Title: Mus musculus Pigr (Polymeric immunoglobulin receptor)

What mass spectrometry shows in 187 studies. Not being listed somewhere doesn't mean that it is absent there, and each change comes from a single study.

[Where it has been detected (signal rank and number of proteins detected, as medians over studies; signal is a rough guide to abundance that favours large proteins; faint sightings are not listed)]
colon epithelium (Mus musculus with Citrobacter rodentium) | rank 83 of 6300 (1 study)
tear fluid | rank 42 of 1300 (2 studies, 38 to 45)
saliva | rank 71 of 2700 (1 study)
cecal contents (microbial community with Mus musculus) | rank 62 of 1800 (1 study)
feces (Mus musculus with microbial community) | rank 24 of 170 (1 study)
feces | rank 47 of 560 (2 studies, 21 to 73)
feces (microbial community with Mus musculus) | rank 54 of 500 (4 studies, 13 to 410)
bronchoalveolar lavage fluid | rank 86 of 690 (4 studies, 53 to 180)
urine | rank 86 of 500 (8 studies, middle half 64 to 130)
colon epithelial cells | rank 290 of 5800 (4 studies, 120 to 390)
colonic mucus | rank 160 of 1500 (1 study)
oral lavage | rank 69 of 200 (1 study)
jejunum | rank 390 of 4500 (4 studies, 270 to 1300)
intestinal crypt (Paneth cell-enriched) | rank 190 of 1000 (1 study)
prostate | rank 330 of 3100 (2 studies, 51 to 620)
intestinal epithelial cells | rank 520 of 7300 (1 study)
intestine | rank 520 of 6000 (4 studies, 200 to 980)
intestinal crypts | rank 430 of 3800 (2 studies, 320 to 530)
intestinal organoids | rank 470 of 4600 (3 studies, 280 to 770)
blood serum | rank 220 of 840 (3 studies, 160 to 360)
colon absorptive progenitor cells | rank 340 of 1600 (1 study)
cecum | rank 540 of 4200 (1 study)
efferent mesenteric lymph | rank 170 of 350 (1 study)
colon crypt stem cells | rank 380 of 1600 (1 study)
afferent mesenteric lymph | rank 170 of 330 (1 study)
colon enterocytes | rank 380 of 1500 (1 study)
intestinal smooth muscle | rank 310 of 960 (1 study)
small intestine epithelium | rank 670 of 4200 (2 studies, 200 to 1200)
large intestine | rank 900 of 7300 (1 study)
blood plasma | rank 320 of 800 (10 studies, middle half 290 to 400)
colon | rank 660 of 3300 (12 studies, middle half 610 to 820)
distal colon | rank 890 of 6000 (1 study)
colon (Mus musculus with Citrobacter rodentium) | rank 800 of 4700 (1 study)
colon secretory progenitor cells | rank 410 of 1100 (1 study)
small intestine | rank 960 of 6000 (2 studies, 660 to 1300)
ascites | rank 530 of 1500 (2 studies, 450 to 610)
proximal colon | rank 1100 of 5900 (1 study)
cerebrospinal fluid | rank 770 of 1800 (1 study)
sublingual gland | rank 1100 of 3900 (1 study)
liver | rank 1300 of 4800 (82 studies, middle half 1000 to 1500)
Paneth cells | rank 1300 of 4600 (1 study)
intestinal villus | rank 640 of 1000 (1 study)
hepatocytes | rank 1500 of 5300 (4 studies, 790 to 1800)
ileum (Mus musculus with Schistosoma mansoni) | rank 700 of 1100 (1 study)
Paneth cells (Mus musculus with Salmonella enterica) | rank 1500 of 4600 (1 study)
submandibular gland | rank 1400 of 3900 (1 study)
primary hepatocytes | rank 1600 of 4900 (2 studies, 1100 to 2200)
ileum | rank 1000 of 1600 (3 studies, 630 to 1100)
synovial fluid | rank 1200 of 2000 (1 study)
stomach | rank 2900 of 7700 (1 study)
pancreas | rank 3000 of 7900 (1 study)
lung | rank 3700 of 8500 (4 studies, 2400 to 4900)
pancreatic islets | rank 3900 of 8500 (2 studies, 3100 to 4700)
kidney | rank 3300 of 5900 (7 studies, 1100 to 4500)
kidney tubules | rank 3900 of 6600 (1 study)

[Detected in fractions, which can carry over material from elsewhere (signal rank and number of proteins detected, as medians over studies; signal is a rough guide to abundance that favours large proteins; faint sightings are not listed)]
feces, extracellular proteins (Mus musculus with microbial community) | rank 39 of 370 (1 study)
bronchoalveolar lavage fluid, extracellular vesicles | rank 33 of 220 (1 study)
primary hepatocytes, culture medium | rank 130 of 2900 (1 study)
blood plasma, VLDL | rank 62 of 240 (1 study)
intestine, integral membranes | rank 200 of 1900 (1 study)
intestinal organoids, mitochondria | rank 320 of 2700 (1 study)
blood serum, VLDL | rank 230 of 960 (1 study)
liver, cytoplasm | rank 1100 of 6600 (1 study)
liver, post-nuclear supernatant | rank 960 of 3800 (1 study)

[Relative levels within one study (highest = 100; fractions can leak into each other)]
liver 100, kidney 19, brain 8
intestinal crypt (Paneth cell-enriched) 100, intestinal smooth muscle 71, intestinal villus 30
liver 100, kidney 19, brain 11
large intestine 100, liver 65, small intestine 61, kidney 18, down to lung 8
fractions of 4T1 cells: 2800 g pellet 100, large extracellular vesicles 36, motile vesicles 10, small extracellular vesicles 7

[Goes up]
blood plasma of ApoE knockout mice | Stab1 knockout vs Stab1 wild type, both on ApoE knockout background | 1.8-fold (n=5)
blood plasma of haptoglobin-knockout mice | 5 days after Trypanosoma brucei brucei infection vs before infection, in haptoglobin-knockout mice | 2.5-fold (n=4)
bronchoalveolar lavage fluid of mice after intratracheal instillation | carbon black (162 µg, day 1) vs vehicle control | 2.8-fold (n=3)
bronchoalveolar lavage fluid of mice after intratracheal instillation | carbon black (162 µg, day 3) vs vehicle control | 2-fold (n=3)
bronchoalveolar lavage fluid of mice | LPS (48 h) vs unchallenged, wild type mice | 1.9-fold
bronchoalveolar lavage fluid of mice | LPS (48 h) vs unchallenged, mannose receptor knockout mice | 3-fold
intestinal epithelial cells isolated from the colon of mice | wild-type Citrobacter rodentium infection vs uninfected | 1.6-fold (n=2)
mini-gut organoids grown from mouse Lgr5+ intestinal stem cells in Matrigel | differentiated enterocyte-like state (Wnt inhibition with IWP-2) vs crypt-like state (Wnt stimulation with CHIR99021) | 5.3-fold (n=3)
mini-gut organoids grown in Matrigel from mouse Lgr5+ intestinal stem cells | differentiated (Wnt inhibition, IWP-2) vs crypt-like (Wnt stimulation, CHIR99021) | 5.3-fold (n=3)
small intestinal organoids from VillinCreER T2 Cdk8 flox/flox Cdk19 knockout mice | 4-OHT-induced Cdk8 deletion (Cdk8/19 knockout) vs ethanol vehicle | 1.6-fold (n=3)
kidney of adult mice | unilateral ureteral obstruction vs sham operation | quantified only in UUO (n=5)
kidney of adult male C57BL/6 mice | sepsis-associated acute kidney injury vs sepsis without kidney injury, both 24 h after LPS | 2.8-fold (n=6)
kidney of mice with hepatocyte-specific Uox deletion and control mice | liver-specific Uox knockout vs control | 5.8-fold (n=6)
liver of male C57BL/6 mice | NPLC0393 vs no NPLC0393, both with CCl4 | 1.5-fold (n=3)
liver tissue of adult male C57BL/6N mice on a high-fat diet vs liver tissue of adult male C57BL/6N mice on a chow diet | high-fat diet vs chow diet, both vehicle-treated | 1.5-fold (n=3)
liver of adult male C57BL/6J mice | high-fat diet vs normal chow diet | 1.9-fold (n=2)
liver of C57BL/6J mice | 8 weeks vs 4 weeks of age | 2.2-fold (n=10)
livers of adult female mice after 24 h fasting | hepatocyte Tsc1 knockout vs wild type | 1.5-fold (n=4)
livers of adult female mice after 24 h fasting | hepatocyte Tsc1 knockout with RagA GTP vs wild type | 2.2-fold (n=4)
liver of mice | advanced NASH (fibrotic) vs normal | 1.6-fold (n=8)
lungs of adult mice with doxycycline-inducible Nedd4-2 deletion in lung epithelial cells and littermate controls | Nedd4-2 conditional knockout vs control, both on vehicle food | quantified only in knockout (n=8)
prostate tissue of mice | hormone pellet (8 weeks) vs untreated | 11-fold (n=7)

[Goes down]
kidney of male mice | ischemia-reperfusion injury vs sham, both on methionine-deprived diet | 1.7-fold (n=3)
mitochondria isolated from liver of adult C3H/HeJ mice | DEN-induced tumor vs nontumor tissue of DEN-treated mice | 2.2-fold (n=9)
liver of male C57BL/6 mice | CCl4 vs olive oil control | 1.5-fold (n=3)
liver of mice | HPRT1 DsiRNA lipid nanoparticles vs no lipid nanoparticles, LDLR knockout | 2.2-fold (n=3)
liver of mice | liver-specific Lonp1 knockout vs wild type | 9.1-fold (n=3)
cytoplasmic fraction of livers from 3-month-old C57BL/6 mice | hepatocyte-specific Atg7 knockout vs control | 2.2-fold
liver of mice | partial hepatectomy vs control | 1.7-fold (n=7)
liver of mice | with gut microbiota vs germ-free, both fed borage oil diet | 1.6-fold (n=5)
liver of mice | with gut microbiota vs germ-free, both fed echium oil diet | 1.7-fold (n=5)
primary hepatocytes isolated from liver of adult male C57BL/6NTac mice and 2D-cultured vs liver of adult male C57BL/6NTac mice | 24 h 2D culture of primary hepatocytes vs whole liver | 3.5-fold (n=8)

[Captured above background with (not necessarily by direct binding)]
lysosome immunoprecipitates from liver of adult mice | LysoTag (L+) lysosome IP vs control (L-) IP | 42-fold (n=3)

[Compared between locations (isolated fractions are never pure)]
extracellular vesicles from mouse 4T1 breast cancer cells | MoVes vs large EVs | 4.3-fold lower (n=3)
Mus musculus | cTECs vs mTECs | 2.8-fold lower (n=3)
laser-capture microdissected regions of mouse small intestine | crypt region (Paneth cell-enriched) vs villi | 3.3-fold higher (n=3)
Mus musculus | villi vs crypts, both pair-fed | 2.2-fold lower (n=7)
Mus musculus | kidney vs brain | 2.2-fold higher (n=2)
Mus musculus | kidney vs brain | 1.8-fold higher (n=2)
Mus musculus nuclear extract | kidney vs liver, ZT4 | 9.3-fold lower (n=3)
Mus musculus nuclear extract | kidney vs liver, ZT7 | 12-fold lower (n=3)
Mus musculus | liver vs brain | 12-fold higher (n=2)
Mus musculus | liver vs brain | 9.4-fold higher (n=2)
Mus musculus membranes | lung vs liver | 8-fold lower (n=3)
Mus musculus nuclear extract | lung vs liver, ZT7 | 11-fold lower (n=3)
Mus musculus nuclear extract | lung vs liver, ZT10 | quantified only in Liver ZT10 (n=3)